# Nuclear factor of activated T-cells, cytoplasmic 4 (Nfatc4) in Mus musculus [Q8K120]

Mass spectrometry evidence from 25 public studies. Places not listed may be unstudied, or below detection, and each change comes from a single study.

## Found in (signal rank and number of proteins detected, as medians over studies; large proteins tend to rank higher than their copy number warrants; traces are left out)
  ovary: #1200 of 7900 (1 study)
  fibroblasts: #2500 of 7900 (1 study)
  embryo head: #2500 of 7400 (1 study)
  tenocytes: #2300 of 6200 (1 study)
  calvarial osteoblasts: #2200 of 4800 (1 study)
  MH22a cells: #2900 of 6300 (1 study)
  skin fibroblasts: #2800 of 5400 (1 study)
  cortical GFP-negative cells: #2900 of 4700 (1 study)
  embryonic fibroblasts: #4100 of 6800 (8 studies, middle half 4000 to 4700)
  NIH-3T3 cells: #4600 of 6800 (1 study)
  posterior presomitic mesoderm: #5200 of 7400 (1 study)
  glomeruli: #6800 of 9700 (1 study)

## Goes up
  mouse EPP2 pancreatic cancer cells with doxycycline-induced Cas9; 50 nM rapamycin (40 h) vs DMSO in Elp3 knockout cells: 2.8-fold (n=5)
  quiescent primary lung fibroblasts from mice, grown to confluence in culture; 32 °C vs 37 °C, both in 350 mOsm/l medium: 1.5-fold (n=2)

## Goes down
  mouse embryonic fibroblasts and early iPSC colonies during reprogramming with Yamanaka factors; CYLD-deficient vs wild-type, day 4 of reprogramming: 1.8-fold (n=3)
  mouse embryonic fibroblasts and early iPSC colonies during reprogramming with Yamanaka factors; day 3 vs day 0 of reprogramming, CYLD-deficient: 1.7-fold (n=3)

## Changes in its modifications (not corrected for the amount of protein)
  S212 phosphorylation (Q8K120): mouse 3T3-L1 adipocytes differentiated in culture; insulin (100 nM, 10 min) vs no insulin, in MPQ-treated cells: quantified only in MPQ insulin (n=4)
  S212 phosphorylation (Q8K120): mouse 3T3-L1 adipocytes differentiated in culture; dexamethasone vs untreated, both insulin-stimulated: 2.8-fold lower (n=4)
  S212 phosphorylation (Q8K120): mouse 3T3-L1 adipocytes differentiated in culture; antimycin A vs untreated, both insulin-stimulated: 1.8-fold lower (n=4)
  S281 phosphorylation (Q8K120): ULK1/ULK2 double knockout mouse embryonic fibroblasts; HBSS starvation (1 h) vs fed DMEM, in ULK1-re-expressing cells: 2.1-fold higher (n=5)
  S289 phosphorylation (Q8K120): mouse 3T3-L1 adipocytes differentiated in culture; dexamethasone vs untreated, both insulin-stimulated: 2.1-fold lower (n=4)
  S289 phosphorylation (Q8K120): mouse 3T3-L1 adipocytes differentiated in culture; dexamethasone vs untreated, both unstimulated: 2.2-fold lower (n=4)
  S311 phosphorylation (Q8K120): 3T3-L1 adipocytes differentiated in culture from fibroblasts; insulin stimulation vs no insulin, both untreated: 2.3-fold higher (n=4)
  S311 phosphorylation (Q8K120): mouse 3T3-L1 adipocytes differentiated in culture; insulin (100 nM, 10 min) vs no insulin, in TNF-treated cells: 2.2-fold higher (n=4)
  S311 phosphorylation (Q8K120): mouse 3T3-L1 adipocytes differentiated in culture; chronic insulin vs untreated, both insulin-stimulated: 1.8-fold lower (n=4)
  S311 phosphorylation (Q8K120): mouse 3T3-L1 adipocytes differentiated in culture; antimycin A vs untreated, both insulin-stimulated: 1.9-fold lower (n=4)
  T226 phosphorylation (Q8K120): ULK1/ULK2 double knockout mouse embryonic fibroblasts; HBSS starvation (1 h) vs fed DMEM, in ULK1-re-expressing cells: 1.5-fold higher (n=5)
  Y317 phosphorylation (Q8K120): mouse 3T3-L1 adipocytes differentiated in culture; insulin (100 nM, 10 min) vs no insulin, in dexamethasone-treated cells: 3.3-fold higher (n=4)
  Y317 phosphorylation (Q8K120): mouse 3T3-L1 adipocytes differentiated in culture; dexamethasone vs untreated, both unstimulated: 2.3-fold lower (n=4)